Kiss1 (Metastasis-suppressor KiSS-1) in Mus musculus [Q6Y4S4]

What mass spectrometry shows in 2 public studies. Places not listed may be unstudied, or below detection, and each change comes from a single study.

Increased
• epiblast-like cells (48 h differentiation) vs naive embryonic stem cells, both wild type — epiblast-like cells differentiated for 48 h from mouse J1 embryonic stem cells vs naive mouse J1 embryonic stem cells cultured in 2i/LIF — 1.7x (n=3)
• postnatal day 5 vs day 2 — oocytes isolated from mouse ovaries — 6.2x (n=6)
• postnatal day 10 vs day 5 — oocytes isolated from mouse ovaries — 2.4x (n=6)
• postnatal day 15 vs day 10 — oocytes isolated from mouse ovaries — 2x (n=6)